Tc00.1047053503939.80, proline--tRNA ligase in Trypanosoma cruzi

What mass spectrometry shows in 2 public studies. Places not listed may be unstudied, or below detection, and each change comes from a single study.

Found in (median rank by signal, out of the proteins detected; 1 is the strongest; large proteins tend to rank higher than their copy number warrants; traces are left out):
amastigotes: rank 260 of 4700 (1 study)
epimastigotes: rank 540 of 7500 (1 study)
trypomastigotes: rank 430 of 3400 (1 study)
cultured cells: rank 530 of 1900 (1 study)
cultured cells: rank 850 of 1900 (1 study)